## TG 42:3

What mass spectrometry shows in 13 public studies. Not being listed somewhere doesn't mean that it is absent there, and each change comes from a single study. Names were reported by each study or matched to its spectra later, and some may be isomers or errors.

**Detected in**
• blood plasma (Homo sapiens): 2 studies
• lung airways (Mus musculus): 2 studies
• hepatocytes (Homo sapiens): 1 study
• blood serum (Homo sapiens): 1 study
• ear skin (Mus musculus): 1 study
• heart (Mus musculus): 1 study
• liver (Mus musculus): 1 study
• inguinal adipose tissue (Mus musculus): 1 study
• perigonadal adipose tissue (Mus musculus): 1 study
• MC38 tumor (Mus musculus): 1 study
• visceral adipose tissue (Mus musculus): 1 study
• kidney (Rattus norvegicus): 1 study
• lung (Rattus norvegicus): 1 study
• fruit (Solanum lycopersicum): 1 study

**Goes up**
• 2 h after GLA-rich meal vs fasting baseline [blood plasma of healthy adults in a meal-challenge crossover study]: 39-fold (n=22)
• 2 h after control fat meal vs fasting baseline [blood plasma of healthy adults in a meal-challenge crossover study]: 9.3-fold (n=20)
• 2 h vs 0 h after a control-fat meal [blood plasma of healthy adult volunteers]: 5.4-fold (n=20)
• 4 h vs 0 h after a control-fat meal [blood plasma of healthy adult volunteers]: 3.4-fold (n=20)
• 2 h vs 0 h after a gamma-linolenic acid (borage oil) meal [blood plasma of healthy adult volunteers]: 19-fold (n=22)
• 4 h vs 0 h after a gamma-linolenic acid (borage oil) meal [blood plasma of healthy adult volunteers]: 13-fold (n=22)
• 2 h after control fat meal vs before the meal [blood plasma of healthy adults]: 6.8-fold (n=20)
• 4 h after control fat meal vs before the meal [blood plasma of healthy adults]: 4.3-fold (n=20)
• 2 h after GLA-rich borage oil meal vs before the meal [blood plasma of healthy adults]: 18-fold (n=22)
• 4 h after GLA-rich borage oil meal vs before the meal [blood plasma of healthy adults]: 13-fold (n=22)
• 2 h vs 0 h after control fat meal [blood plasma of healthy adults]: 7.3-fold (n=20)
• 4 h vs 0 h after control fat meal [blood plasma of healthy adults]: 4.6-fold (n=20)
• 2 h vs 0 h after gamma-linolenic acid fat meal [blood plasma of healthy adults]: 21-fold (n=22)
• 4 h vs 0 h after gamma-linolenic acid fat meal [blood plasma of healthy adults]: 14-fold (n=22)
• 2 h after GLA fat meal vs baseline [blood plasma of healthy adult volunteers]: 240-fold (n=22)
• 4 h after GLA fat meal vs baseline [blood plasma of healthy adult volunteers]: 160-fold (n=22)
• 2 h after control fat meal vs baseline [blood plasma of healthy adult volunteers]: 46-fold (n=20)
• 4 h after control fat meal vs baseline [blood plasma of healthy adult volunteers]: 25-fold (n=20)
• 2 h vs 0 h after control fat meal [blood plasma of healthy adult humans]: 24-fold (n=20)
• 4 h vs 0 h after control fat meal [blood plasma of healthy adult humans]: 13-fold (n=20)
• 2 h vs 0 h after gamma-linolenic acid fat meal [blood plasma of healthy adult humans]: 69-fold (n=22)
• 4 h vs 0 h after gamma-linolenic acid fat meal [blood plasma of healthy adult humans]: 48-fold (n=22)
• 2 h after control fat meal vs before the meal [blood plasma of healthy adults]: 39-fold (n=20)
• 4 h after control fat meal vs before the meal [blood plasma of healthy adults]: 18-fold (n=20)
• 2 h after GLA-rich borage oil meal vs before the meal [blood plasma of healthy adults]: 200-fold (n=22)
• 4 h after GLA-rich borage oil meal vs before the meal [blood plasma of healthy adults]: 120-fold (n=22)
• ozone vs filtered air, saline-sensitized [microdissected lung airways of adult male BALB/c mice]: 1.8-fold (n=8)

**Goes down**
• Spade vs wild type at 10 weeks [ear skin of mice at 10 weeks of age]: 3.2-fold (n=3)
• house dust mite sensitization vs saline, filtered air [microdissected lung airways of adult male BALB/c mice]: 2.1-fold (n=8)
• high fat diet vs control diet [visceral adipose tissue of C57BL/6 mice bearing MC38 tumors]: 3.9-fold (n=5)